== ROBO2, Roundabout homolog 2 in Homo sapiens ==

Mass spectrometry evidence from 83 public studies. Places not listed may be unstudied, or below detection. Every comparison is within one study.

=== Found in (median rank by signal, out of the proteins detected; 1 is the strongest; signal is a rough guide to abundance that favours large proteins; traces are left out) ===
iPSC-derived neural cells; rank 860 of 8300 (1 study)
NT2-D1 cells; rank 850 of 4800 (1 study)
midbrain organoids; rank 650 of 2500 (1 study)
hCMEC/D3 cells; rank 1000 of 3200 (1 study)
prefrontal cortex; rank 2000 of 8500 (1 study)
cerebrospinal fluid; rank 830 of 1200 (3 studies, 690 to 940)
iPSC-derived neurons; rank 2000 of 6900 (5 studies, 1000 to 5500)
induced neurons; rank 2000 of 6700 (4 studies, 1400 to 3600)
cortical organoids; rank 1800 of 5500 (2 studies, 1500 to 2200)
hippocampal graft (Homo sapiens with Mus musculus); rank 2200 of 7600 (1 study)
kidney organoids; rank 1800 of 4200 (1 study)
cerebral organoids; rank 2600 of 7500 (3 studies, 2500 to 3100)
Ewing sarcoma cells; rank 2500 of 7300 (1 study)
iPSC-derived cortical neurons; rank 2100 of 4600 (1 study)
lentoid bodies; rank 2900 of 8700 (1 study)
SET-2 cells; rank 2500 of 5900 (1 study)
HFFF-TERT fibroblasts (Homo sapiens with Human betaherpesvirus 5); rank 2600 of 6200 (1 study)
hippocampus; rank 2300 of 4700 (2 studies)
entorhinal cortex; rank 2500 of 4800 (1 study)
skeletal muscle; rank 2600 of 4900 (2 studies, 2100 to 3200)
choroid plexus organoids; rank 3000 of 6300 (1 study)
perirhinal cortex; rank 2900 of 4900 (1 study)
HFFF-TERT fibroblasts (Homo sapiens with human cytomegalovirus); rank 3500 of 7300 (1 study)
temporal cortex; rank 2700 of 4300 (1 study)
CA1 region of hippocampus; rank 3200 of 5300 (1 study)
fibroblasts; rank 3800 of 7300 (1 study)
fibroblasts (Homo sapiens with Murine respirovirus); rank 3900 of 7300 (1 study)
Merkel cell carcinoma xenograft tumor (Homo sapiens with Mus musculus); rank 4700 of 11000 (1 study)
SK-N-BE(2) cells; rank 3500 of 5600 (1 study)
induced hepatocytes; rank 3700 of 5900 (1 study)
iPSC-derived dopaminergic neurons; rank 4600 of 8800 (1 study)
cerebral cortex; rank 3600 of 5500 (2 studies, 3600 to 3700)
tumor; rank 3900 of 6200 (1 study)
SEM cells; rank 4600 of 8100 (1 study)
iPSC-derived neuronal cells; rank 4400 of 7600 (1 study)
white matter; rank 4200 of 6900 (1 study)
medulloblastoma; rank 4400 of 7200 (1 study)
Huh7 cells; rank 6700 of 10000 (2 studies, 6500 to 6900)

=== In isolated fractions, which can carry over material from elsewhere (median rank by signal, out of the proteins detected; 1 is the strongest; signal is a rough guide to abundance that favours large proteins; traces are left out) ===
HFFF-TERT fibroblasts, cell surface; rank 46 of 1900 (2 studies, 40 to 51)
Man-13 embryonic stem cells, culture medium; rank 390 of 2300 (1 study)
fetal cortex cerebroids, cellular CHAPS-soluble fraction; rank 680 of 2700 (1 study)
angular gyrus, sarkosyl-insoluble fraction; rank 1300 of 7500 (1 study)

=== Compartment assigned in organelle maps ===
plasma membrane; HEK293 cells, iNeurons
nucleus (UniProt gives membrane); U2OS cells

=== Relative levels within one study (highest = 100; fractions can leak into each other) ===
CAL-51 cells 100, HCC1419 cells 32, HCC1143 cells 29, T47D cells 24, down to SUM149PT cells 19
SET-2 cells 100, UT-7 cells 22, SD-1 cells 18, HEL92.1.7 cells 16, down to KG-1a cells 10

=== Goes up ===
day 43 vs day 0 of differentiation [human cerebral organoids derived from stem cells]: 1.8x (n=4)
day 70 vs day 0 of differentiation [human cerebral organoids derived from stem cells]: 2x (n=4)
day 120 vs day 0 of differentiation [human cerebral organoids derived from stem cells]: 1.9x (n=4)
cortical organoids (IDMA medium) vs undifferentiated iPSCs [10-week cortical organoids differentiated from human induced pluripotent stem cells vs human induced pluripotent stem cells (UCLiOO017-A-1 line)]: quantified only in IDMA organoid (n=3)
cortical organoids (BrainPhys medium) vs undifferentiated iPSCs [10-week cortical organoids differentiated from human induced pluripotent stem cells vs human induced pluripotent stem cells (UCLiOO017-A-1 line)]: quantified only in BrainPhys organoid (n=3)
14 days of differentiation (PBS) vs undifferentiated [human neural stem cells differentiated in culture for 14 days vs human neural stem cells in culture]: 3.8x (n=3)
toxic epidermal necrolysis vs healthy skin [pan-cytokeratin-positive keratinocytes laser-microdissected from FFPE skin biopsies of people]: quantified only in TEN (n=5)
serum starvation (0.01% FBS, 1 day) vs complete medium [proliferative early-passage human IMR90 lung fibroblasts]: 1.7x (n=3)
induced hepatocytes vs iPSCs, both control [induced hepatocytes differentiated from human iPSCs in culture vs human induced pluripotent stem cells]: quantified only in iHep control (n=5)
Ngn2-induced neurons (18 days) vs hiPSCs [human hiPSC-derived Ngn2-induced neurons vs human hiPSCs]: 7.5x (n=2)
day 1 vs day 0 of neuronal differentiation [H9 human embryonic stem cells differentiating into induced neurons by NGN2 induction]: 2.9x (n=2)
day 2 vs day 0 of neuronal differentiation [H9 human embryonic stem cells differentiating into induced neurons by NGN2 induction]: 1.7x (n=2)
day 6 vs day 0 of neuronal differentiation [H9 human embryonic stem cells differentiating into induced neurons by NGN2 induction]: 2.7x (n=2)
day 8 vs day 0 of neuronal differentiation [H9 human embryonic stem cells differentiating into induced neurons by NGN2 induction]: 4.3x (n=2); this study has 2 more such comparisons
9 days of differentiation vs undifferentiated iPSCs [human iPSC-derived NGN2-induced glial-free excitatory neurons (igNeurons) differentiated from iPSCs]: quantified only in Day 9 (n=3)
day 40 neurons vs undifferentiated iPSCs [human iPSC-derived NGN2-induced glial-free excitatory neurons (igNeurons) differentiated from iPSCs]: quantified only in Day 40 (n=3)
day 7 of neuronal induction vs undifferentiated iPSCs [human iPSC-derived cells carrying doxycycline-inducible NGN2, cultured feeder-free]: 33x (n=3)
day 14 of neuronal induction vs undifferentiated iPSCs [human iPSC-derived cells carrying doxycycline-inducible NGN2, cultured feeder-free]: 24x (n=3)
day 7 of neuronal differentiation vs undifferentiated iPSCs [human KOLF2.1J iPSCs differentiated into neurons in culture]: 14x (n=5)
day 10 of neuronal differentiation vs undifferentiated iPSCs [human KOLF2.1J iPSCs differentiated into neurons in culture]: 15x (n=5)
day 14 of neuronal differentiation vs undifferentiated iPSCs [human KOLF2.1J iPSCs differentiated into neurons in culture]: 15x (n=5)
day 21 of neuronal differentiation vs undifferentiated iPSCs [human KOLF2.1J iPSCs differentiated into neurons in culture]: 11x (n=5)
day 28 of neuronal differentiation vs undifferentiated iPSCs [human KOLF2.1J iPSCs differentiated into neurons in culture]: 8x (n=5)
day 5 vs day 0 of doxycycline-induced NGN3 differentiation [human NGN3-inducible iPSC-derived neurons (NGN3m line) differentiated in culture]: quantified only in Day 5 (n=3)
day 5 vs day 3 of doxycycline-induced NGN3 differentiation [human NGN3-inducible iPSC-derived neurons (NGN3m line) differentiated in culture]: quantified only in Day 5 (n=3)
day 11 of differentiation vs day 0 iPSCs [human Ff-I01 iPSCs differentiated into hepatocyte-like cells in 2D culture]: 1.6x (n=3)
day 13 of differentiation vs day 0 iPSCs [human Ff-I01 iPSCs differentiated into hepatocyte-like cells in 2D culture]: 6.1x (n=3)
day 17 of differentiation vs day 0 iPSCs [human Ff-I01 iPSCs differentiated into hepatocyte-like cells in 2D culture]: 2.7x (n=2)
day 21 of differentiation vs day 0 iPSCs [human Ff-I01 iPSCs differentiated into hepatocyte-like cells in 2D culture]: 2.3x (n=3)
day 15 of differentiation vs day 0, wild type [human LUHMES cells differentiated towards neurons in culture]: quantified only in WT day 15 (n=3)
IFN-γ (24 h) vs no IFN-γ, both with PTP4A1 siRNA [human NCI-H1944 lung adenocarcinoma cells]: 1.6x (n=3)
IFN-γ (48 h) vs no IFN-γ, both with PTP4A1 siRNA [human NCI-H1944 lung adenocarcinoma cells]: 1.7x (n=3)

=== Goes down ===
subarachnoid hemorrhage vs control [cerebrospinal fluid from human patients]: 2.5x (n=4)
vaccinia virus infection (18 h) vs mock [human HFFF-TERT fibroblasts, cell-surface glycoprotein enrichment]: 1.9x (n=2)
iPSC 201B7 vs parental dermal fibroblasts [human induced pluripotent stem cells 201B7 vs human dermal fibroblasts HDF1388 in culture]: quantified only in Fibroblasts (n=3)
day 7 of differentiation vs day 0 iPSCs [human Ff-I01 iPSCs differentiated into hepatocyte-like cells in 2D culture]: 2.7x (n=3)
day 9 of differentiation vs day 0 iPSCs [human Ff-I01 iPSCs differentiated into hepatocyte-like cells in 2D culture]: 1.9x (n=3)
hypoxia (1% O2, 48 h) vs normoxia at day 20 [iPSC-derived kidney organoids at day 20 of differentiation]: 1.7x (n=4)
day 34 vs day 22 of differentiation [kidney organoids differentiated from human induced pluripotent stem cells]: 8x (n=3)
large cell carcinoma vs adenocarcinoma [early-stage non-small cell lung cancer tumours]: 1.7x (n=22)
large cell neuroendocrine carcinoma vs adenocarcinoma [early-stage non-small cell lung cancer tumours]: 1.6x (n=10)
palbociclib (7 days) vs DMSO [serum-free culture medium of human MDA-MB-231 breast cancer cells]: 1.5x (n=3)
12 h after enzymatic dissociation vs undissociated monolayer [human induced pluripotent stem cell-derived retinal pigment epithelium monolayers]: 1.7x (n=3)
48 h after enzymatic dissociation vs undissociated monolayer [human induced pluripotent stem cell-derived retinal pigment epithelium monolayers]: 2.4x (n=3)
CTCF degradation by IAA (12 h) vs untreated [human SEM B-cell acute lymphoblastic leukemia cells carrying an auxin-inducible degron on CTCF]: 1.3x (n=3)
CTCF degradation by IAA (24 h) vs untreated [human SEM B-cell acute lymphoblastic leukemia cells carrying an auxin-inducible degron on CTCF]: 1.8x (n=3)
CTCF degradation by IAA (48 h) vs untreated [human SEM B-cell acute lymphoblastic leukemia cells carrying an auxin-inducible degron on CTCF]: 2.2x (n=3)
SW620 vs SW480 cells [human SW620 colorectal adenocarcinoma cells vs human SW480 colorectal adenocarcinoma cells]: 1.3x (n=3)

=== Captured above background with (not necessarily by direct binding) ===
Kir2.1 wild-type BioID vs transmembrane control BioID [BirA*-FLAG bait BioID streptavidin pull-downs from human Flp-In T-REx 293 cells]: quantified only in Kir2.1 WT (n=3)
EPHB6-BirA*-FLAG pull-down vs YFP-BirA*-FLAG control [streptavidin pull-downs from human Flp-In T-REx HEK293 cells expressing BirA* fusion proteins, treated with tetracycline and biotin]: quantified only in EPHB6 bait (n=3)
LYN-miniTurbo pull-down vs GFP-miniTurbo, both DMSO [streptavidin pull-downs of miniTurbo proximity labelling in human Flp-In T-REx 293 cells]: 5.7x (n=3)
TurboID-TMEM192 vs cytosolic TurboID-NES, both after starvation and replenishment [streptavidin pull-downs of biotinylated proteins from human Flp-In T-REx 293 cells expressing TurboID fusions]: quantified only in TMEM192 replenished (n=3)
biotinylated glycoproteins vs non-biotinylated background, parental cells [cell surface of human 293T cells]: 87x (n=4)
miniTurbo-CSNK1G1 (30 min biotin) vs miniTurbo-V5 alone (60 min biotin) [streptavidin pull-downs from human HEK293T cells]: quantified only in CK1γ1 bait (n=3)
miniTurbo-CSNK1G3 (30 min biotin) vs miniTurbo-V5 alone (60 min biotin) [streptavidin pull-downs from human HEK293T cells]: quantified only in CK1γ3 bait (n=3)
EPHA2-BirA*-FLAG BioID vs YFP-BirA*-FLAG control [streptavidin pull-downs from human HEK293 T-REx cells expressing BirA*-FLAG fusions, induced with tetracycline and treated with biotin]: quantified only in EPHA2 BioID (n=3)
PRICKLE3 miniTurboID vs miniTurboID alone [streptavidin pull-downs of biotinylated proteins from human HEK293 T-REx cells expressing miniTurboID-V5]: 5.5x (n=5)

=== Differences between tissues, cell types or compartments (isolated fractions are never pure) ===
neurites vs somata, wild-type ZNF804A [Homo sapiens iPSC-derived cortical neurons]: 2x higher (n=5)

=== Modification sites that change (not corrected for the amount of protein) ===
Y1176 phosphorylation (Q9HCK4): imatinib-resistant ImR vs parental K562, both drug-free [human K562 chronic myeloid leukemia cells and their imatinib-resistant derivative ImR]: 2.2x higher (n=4)
Y1176 phosphorylation (Q9HCK4): imatinib vs untreated in K562 [human K562 chronic myeloid leukemia cells and their imatinib-resistant derivative ImR]: 1.7x higher (n=4)